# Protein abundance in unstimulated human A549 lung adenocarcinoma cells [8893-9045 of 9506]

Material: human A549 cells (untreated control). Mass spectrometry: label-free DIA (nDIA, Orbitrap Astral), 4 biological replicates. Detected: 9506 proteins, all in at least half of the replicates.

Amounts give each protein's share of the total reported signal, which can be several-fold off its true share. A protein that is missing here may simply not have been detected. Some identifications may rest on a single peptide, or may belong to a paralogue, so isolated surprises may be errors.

| rank | gene | accession | name | abundance (ppm) | seen in |
| --- | --- | --- | --- | --- | --- |
| 8893 | GJC1 | P36383 | Gap junction gamma-1 protein | 1.9 | 4/4 |
| 8894 | FAAP20 | Q6NZ36 | Fanconi anemia core complex-associated protein 20 | 1.9 | 4/4 |
| 8895 | MFSD11 | O43934 | UNC93-like protein MFSD11 | 1.9 | 4/4 |
| 8896 | SH3RF2 | Q8TEC5 | E3 ubiquitin-protein ligase SH3RF2 | 1.9 | 4/4 |
| 8897 | CDKL5 | O76039 | Cyclin-dependent kinase-like 5 | 1.9 | 4/4 |
| 8898 | DCAF8L2 | P0C7V8 | DDB1- and CUL4-associated factor 8-like protein 2 | 1.8 | 4/4 |
| 8899 | TBC1D12 | O60347 | TBC1 domain family member 12 | 1.8 | 4/4 |
| 8900 | PLEKHA8 | Q96JA3 | Pleckstrin homology domain-containing family A member 8 | 1.8 | 4/4 |
| 8901 | RNFT2 | Q96EX2 | E3 ubiquitin-protein ligase RNFT2 | 1.8 | 3/4 |
| 8902 | FGFRL1 | Q8N441 | Fibroblast growth factor receptor-like 1 | 1.8 | 4/4 |
| 8903 | LRRC45 | Q96CN5 | Leucine-rich repeat-containing protein 45 | 1.8 | 4/4 |
| 8904 | SNX16 | P57768 | Sorting nexin-16 | 1.8 | 4/4 |
| 8905 | MAP9 | Q49MG5 | Microtubule-associated protein 9 | 1.8 | 4/4 |
| 8906 | DUSP1 | P28562 | Dual specificity protein phosphatase 1 | 1.8 | 4/4 |
| 8907 | SFMBT1 | Q9UHJ3 | Scm-like with four MBT domains protein 1 | 1.8 | 4/4 |
| 8908 | H1-6 | P22492 | Histone H1t | 1.8 | 4/4 |
| 8909 | NPR3 | P17342 | Atrial natriuretic peptide receptor 3 | 1.8 | 4/4 |
| 8910 | DNAJC6 | O75061 | Auxilin | 1.8 | 4/4 |
| 8911 | COX10 | Q12887 | Protoheme IX farnesyltransferase, mitochondrial | 1.8 | 4/4 |
| 8912 | TYRO3 | Q06418 | Tyrosine-protein kinase receptor TYRO3 | 1.8 | 3/4 |
| 8913 | COCH | O43405 | Cochlin | 1.8 | 4/4 |
| 8914 | SLC7A6OS | Q96CW6 | Probable RNA polymerase II nuclear localization protein SLC7A6OS | 1.8 | 4/4 |
| 8915 | ZNF696 | Q9H7X3 | Zinc finger protein 696 | 1.8 | 4/4 |
| 8916 | IFFO2 | Q5TF58 | Intermediate filament family orphan 2 | 1.8 | 4/4 |
| 8917 | MGAM | O43451 | Maltase-glucoamylase | 1.8 | 4/4 |
| 8918 | DUSP2 | Q05923 | Dual specificity protein phosphatase 2 | 1.8 | 3/4 |
| 8919 | SDHAF1 | A6NFY7 | Succinate dehydrogenase assembly factor 1, mitochondrial | 1.8 | 4/4 |
| 8920 | ZNF652 | Q9Y2D9 | Zinc finger protein 652 | 1.8 | 4/4 |
| 8921 | CEP104 | O60308 | Centrosomal protein of 104 kDa | 1.8 | 4/4 |
| 8922 | ARHGEF26 | Q96DR7 | Rho guanine nucleotide exchange factor 26 | 1.8 | 4/4 |
| 8923 | SMOC1 | Q9H4F8 | SPARC-related modular calcium-binding protein 1 | 1.8 | 4/4 |
| 8924 | LRP4 | O75096 | Low-density lipoprotein receptor-related protein 4 | 1.8 | 4/4 |
| 8925 | SLC26A11 | Q86WA9 | Sodium-independent sulfate anion transporter | 1.8 | 4/4 |
| 8926 | MAML1 | Q92585 | Mastermind-like protein 1 | 1.8 | 4/4 |
| 8927 | NMES1 | Q9C002 | Normal mucosa of esophagus-specific gene 1 protein | 1.8 | 4/4 |
| 8928 | HNRNPA1L2 | Q32P51 | Heterogeneous nuclear ribonucleoprotein A1-like 2 | 1.8 | 4/4 |
| 8929 | TRAK2 | O60296 | Trafficking kinesin-binding protein 2 | 1.8 | 4/4 |
| 8930 | LRR1 | Q96L50 | Leucine-rich repeat protein 1 | 1.8 | 4/4 |
| 8931 | ADCK2 | Q7Z695 | Uncharacterized aarF domain-containing protein kinase 2 | 1.8 | 4/4 |
| 8932 | ETV3 | P41162 | ETS translocation variant 3 | 1.8 | 4/4 |
| 8933 | GSTM1 | P09488 | Glutathione S-transferase Mu 1 | 1.8 | 4/4 |
| 8934 | SYTL5 | Q8TDW5 | Synaptotagmin-like protein 5 | 1.8 | 4/4 |
| 8935 | JOSD2 | Q8TAC2 | Josephin-2 | 1.8 | 4/4 |
| 8936 | PRELID1 | Q9Y255 | PRELI domain-containing protein 1, mitochondrial | 1.8 | 4/4 |
| 8937 | HSD3B7 | Q9H2F3 | 3 beta-hydroxysteroid dehydrogenase type 7 | 1.7 | 4/4 |
| 8938 | MAP3K15 | Q6ZN16 | Mitogen-activated protein kinase kinase kinase 15 | 1.7 | 4/4 |
| 8939 | FRS2 | Q8WU20 | Fibroblast growth factor receptor substrate 2 | 1.7 | 4/4 |
| 8940 | HPS4 | Q9NQG7 | BLOC-3 complex member HPS4 | 1.7 | 4/4 |
| 8941 | CDCA7 | Q9BWT1 | Cell division cycle-associated protein 7 | 1.7 | 4/4 |
| 8942 | KLHL20 | Q9Y2M5 | Kelch-like protein 20 | 1.7 | 4/4 |
| 8943 | CCDC34 | Q96HJ3 | Coiled-coil domain-containing protein 34 | 1.7 | 4/4 |
| 8944 | CRAMP1 | Q96RY5 | Protein cramped-like | 1.7 | 4/4 |
| 8945 | IDNK | Q5T6J7 | Probable gluconokinase | 1.7 | 4/4 |
| 8946 | PCMTD2 | Q9NV79 | Protein-L-isoaspartate O-methyltransferase domain-containing protein 2 | 1.7 | 4/4 |
| 8947 | CNTNAP3B | Q96NU0 | Contactin-associated protein-like 3B | 1.7 | 4/4 |
| 8948 | EIF2AK1 | Q9BQI3 | Eukaryotic translation initiation factor 2-alpha kinase 1 | 1.7 | 4/4 |
| 8949 | ESCO1 | Q5FWF5 | N-acetyltransferase ESCO1 | 1.7 | 4/4 |
| 8950 | MTERF2 | Q49AM1 | Transcription termination factor 2, mitochondrial | 1.7 | 4/4 |
| 8951 | ABHD17A | Q96GS6 | Alpha/beta hydrolase domain-containing protein 17A | 1.7 | 4/4 |
| 8952 | LACC1 | Q8IV20 | Purine nucleoside phosphorylase LACC1 | 1.7 | 4/4 |
| 8953 | FOXO3B | A0A2Z4LIS9 | Forkhead box protein O3B | 1.7 | 4/4 |
| 8954 | RGS17 | Q9UGC6 | Regulator of G-protein signaling 17 | 1.7 | 4/4 |
| 8955 | SEMA3B | Q13214 | Semaphorin-3B | 1.7 | 3/4 |
| 8956 | ZSCAN26 | Q16670 | Zinc finger and SCAN domain-containing protein 26 | 1.7 | 4/4 |
| 8957 | FAM117A | Q9C073 | Protein FAM117A | 1.7 | 4/4 |
| 8958 | ABITRAM | Q9NX38 | Protein Abitram | 1.7 | 4/4 |
| 8959 | RCHY1 | Q96PM5 | RING finger and CHY zinc finger domain-containing protein 1 | 1.7 | 4/4 |
| 8960 | OSGIN1 | Q9UJX0 | Oxidative stress-induced growth inhibitor 1 | 1.7 | 4/4 |
| 8961 | A1CF | Q9NQ94 | APOBEC1 complementation factor | 1.7 | 4/4 |
| 8962 | RAB3A | P20336 | Ras-related protein Rab-3A | 1.7 | 4/4 |
| 8963 | VDR | P11473 | Vitamin D3 receptor | 1.7 | 4/4 |
| 8964 | CITED4 | Q96RK1 | Cbp/p300-interacting transactivator 4 | 1.7 | 4/4 |
| 8965 | NAGPA | Q9UK23 | N-acetylglucosamine-1-phosphodiester alpha-N-acetylglucosaminidase | 1.7 | 4/4 |
| 8966 | IL13RA1 | P78552 | Interleukin-13 receptor subunit alpha-1 | 1.7 | 4/4 |
| 8967 | CTSV | O60911 | Cathepsin L2 | 1.7 | 4/4 |
| 8968 | RNF6 | Q9Y252 | E3 ubiquitin-protein ligase RNF6 | 1.7 | 4/4 |
| 8969 | AP1AR | Q63HQ0 | AP-1 complex-associated regulatory protein | 1.7 | 4/4 |
| 8970 | USP35 | Q9P2H5 | Ubiquitin carboxyl-terminal hydrolase 35 | 1.7 | 4/4 |
| 8971 | KRT20 | P35900 | Keratin, type I cytoskeletal 20 | 1.7 | 4/4 |
| 8972 | ZNF446 | Q9NWS9 | Zinc finger protein 446 | 1.7 | 4/4 |
| 8973 | HMGXB3 | Q12766 | HMG domain-containing protein 3 | 1.7 | 4/4 |
| 8974 | BHLHE40 | O14503 | Class E basic helix-loop-helix protein 40 | 1.7 | 4/4 |
| 8975 | CDK18 | Q07002 | Cyclin-dependent kinase 18 | 1.7 | 4/4 |
| 8976 | NOS1AP | O75052 | Carboxyl-terminal PDZ ligand of neuronal nitric oxide synthase protein | 1.7 | 4/4 |
| 8977 | ZFP64 | Q9NTW7 | Zinc finger protein 64 | 1.7 | 4/4 |
| 8978 | SHROOM1 | Q2M3G4 | Protein Shroom1 | 1.7 | 4/4 |
| 8979 | NAPB | Q9H115 | Beta-soluble NSF attachment protein | 1.7 | 4/4 |
| 8980 | C6orf136 | Q5SQH8 | Uncharacterized protein C6orf136 | 1.7 | 4/4 |
| 8981 | INO80B | Q9C086 | INO80 complex subunit B | 1.7 | 4/4 |
| 8982 | ACOT2 | P49753 | Acyl-coenzyme A thioesterase 2, mitochondrial | 1.7 | 4/4 |
| 8983 | ABHD2 | P08910 | Monoacylglycerol lipase ABHD2 | 1.7 | 4/4 |
| 8984 | TGIF2 | Q9GZN2 | Homeobox protein TGIF2 | 1.7 | 3/4 |
| 8985 | RECK | O95980 | Reversion-inducing cysteine-rich protein with Kazal motifs | 1.7 | 4/4 |
| 8986 | ICOSLG | O75144 | ICOS ligand | 1.6 | 4/4 |
| 8987 | RGS22 | Q8NE09 | Regulator of G-protein signaling 22 | 1.6 | 3/4 |
| 8988 | DNMT3B | Q9UBC3 | DNA (cytosine-5)-methyltransferase 3B | 1.6 | 4/4 |
| 8989 | ANGPTL4 | Q9BY76 | Angiopoietin-related protein 4 | 1.6 | 4/4 |
| 8990 | NIBAN1 | Q9BZQ8 | Protein Niban 1 | 1.6 | 3/4 |
| 8991 | DUS4L | O95620 | tRNA-dihydrouridine(20a/20b) synthase [NAD(P)+]-like | 1.6 | 4/4 |
| 8992 | ZNF784 | Q8NCA9 | Zinc finger protein 784 | 1.6 | 4/4 |
| 8993 | STK16 | O75716 | Serine/threonine-protein kinase 16 | 1.6 | 4/4 |
| 8994 | TFEB | P19484 | Transcription factor EB | 1.6 | 4/4 |
| 8995 | MGAT5B | Q3V5L5 | Alpha-1,6-mannosylglycoprotein 6-beta-N-acetylglucosaminyltransferase B | 1.6 | 4/4 |
| 8996 | RNPEPL1 | Q9HAU8 | Aminopeptidase RNPEPL1 | 1.6 | 4/4 |
| 8997 | FAM89B | Q8N5H3 | Leucine repeat adapter protein 25 | 1.6 | 4/4 |
| 8998 | IPMK | Q8NFU5 | Inositol polyphosphate multikinase | 1.6 | 4/4 |
| 8999 | ZNF780A | O75290 | Zinc finger protein 780A | 1.6 | 4/4 |
| 9000 | TMEM39A | Q9NV64 | Transmembrane protein 39A | 1.6 | 4/4 |
| 9001 | CPNE4 | Q96A23 | Copine-4 | 1.6 | 4/4 |
| 9002 | CACNB3 | P54284 | Voltage-dependent L-type calcium channel subunit beta-3 | 1.6 | 4/4 |
| 9003 | PRICKLE2 | Q7Z3G6 | Prickle-like protein 2 | 1.6 | 4/4 |
| 9004 | RGS19 | P49795 | Regulator of G-protein signaling 19 | 1.6 | 4/4 |
| 9005 | TMCO6 | Q96DC7 | Transmembrane and coiled-coil domain-containing protein 6 | 1.6 | 4/4 |
| 9006 | NAT8L | Q8N9F0 | N-acetylaspartate synthetase | 1.6 | 4/4 |
| 9007 | JRK | O75564 | Jerky protein homolog | 1.6 | 3/4 |
| 9008 | SH3BP5 | O60239 | SH3 domain-binding protein 5 | 1.6 | 4/4 |
| 9009 | USP9Y | O00507 | Ubiquitin carboxyl-terminal hydrolase 9Y | 1.6 | 4/4 |
| 9010 | DEF8 | Q6ZN54 | Differentially expressed in FDCP 8 homolog | 1.6 | 4/4 |
| 9011 | SH2B2 | O14492 | SH2B adapter protein 2 | 1.6 | 3/4 |
| 9012 | MIGA2 | Q7L4E1 | Mitoguardin 2 | 1.6 | 4/4 |
| 9013 | ATP23 | Q9Y6H3 | Mitochondrial inner membrane protease ATP23 homolog | 1.6 | 4/4 |
| 9014 | RFTN1 | Q14699 | Raftlin | 1.6 | 3/4 |
| 9015 | KLF4 | O43474 | Krueppel-like factor 4 | 1.6 | 4/4 |
| 9016 | MPHOSPH9 | Q99550 | M-phase phosphoprotein 9 | 1.6 | 4/4 |
| 9017 | RPL39L | Q96EH5 | Ribosomal protein eL39-like 2 | 1.6 | 4/4 |
| 9018 | BCO1 | Q9HAY6 | Beta,beta-carotene 15,15'-dioxygenase | 1.6 | 4/4 |
| 9019 | PPM1D | O15297 | Protein phosphatase 1D | 1.6 | 4/4 |
| 9020 | MATN2 | O00339 | Matrilin-2 | 1.6 | 4/4 |
| 9021 | MICB | Q29980 | MHC class I polypeptide-related sequence B | 1.5 | 4/4 |
| 9022 | SLC50A1 | Q9BRV3 | Sugar transporter SWEET1 | 1.5 | 4/4 |
| 9023 | TNFAIP3 | P21580 | Tumor necrosis factor alpha-induced protein 3 | 1.5 | 2/4 |
| 9024 | WHAMM | Q8TF30 | WASP homolog-associated protein with actin, membranes and microtubules | 1.5 | 4/4 |
| 9025 | LTBR | P36941 | Tumor necrosis factor receptor superfamily member 3 | 1.5 | 4/4 |
| 9026 | TRMT2B | Q96GJ1 | tRNA (uracil-5-)-methyltransferase homolog B | 1.5 | 4/4 |
| 9027 | ZCCHC14 | Q8WYQ9 | Zinc finger CCHC domain-containing protein 14 | 1.5 | 4/4 |
| 9028 | PCED1B | Q96HM7 | PC-esterase domain-containing protein 1B | 1.5 | 4/4 |
| 9029 | GMFG | O60234 | Glia maturation factor gamma | 1.5 | 4/4 |
| 9030 | TMEM129 | A0AVI4 | E3 ubiquitin-protein ligase TM129 | 1.5 | 4/4 |
| 9031 | PIAS3 | Q9Y6X2 | E3 SUMO-protein ligase PIAS3 | 1.5 | 4/4 |
| 9032 | FAM174B | Q3ZCQ3 | Membrane protein FAM174B | 1.5 | 4/4 |
| 9033 | SANBR | Q6NSI8 | SANT and BTB domain regulator of class switch recombination | 1.5 | 4/4 |
| 9034 | CHST3 | Q7LGC8 | Carbohydrate sulfotransferase 3 | 1.5 | 4/4 |
| 9035 | TMOD2 | Q9NZR1 | Tropomodulin-2 | 1.5 | 4/4 |
| 9036 | ZNF195 | O14628 | Zinc finger protein 195 | 1.5 | 4/4 |
| 9037 | ZNF672 | Q499Z4 | Zinc finger protein 672 | 1.5 | 4/4 |
| 9038 | ZNRF1 | Q8ND25 | E3 ubiquitin-protein ligase ZNRF1 | 1.5 | 4/4 |
| 9039 | DNAH11 | Q96DT5 | Dynein axonemal heavy chain 11 | 1.5 | 3/4 |
| 9040 | TEN1 | Q86WV5 | CST complex subunit TEN1 | 1.5 | 4/4 |
| 9041 | AKAP7 | Q9P0M2 | A-kinase anchor protein 7 isoform gamma | 1.5 | 4/4 |
| 9042 | ABHD18 | Q0P651 | Protein ABHD18 | 1.5 | 4/4 |
| 9043 | KCTD2 | Q14681 | BTB/POZ domain-containing protein KCTD2 | 1.5 | 4/4 |
| 9044 | ZNF688 | P0C7X2 | Zinc finger protein 688 | 1.5 | 3/4 |
| 9045 | NIN | Q8N4C6 | Ninein | 1.5 | 4/4 |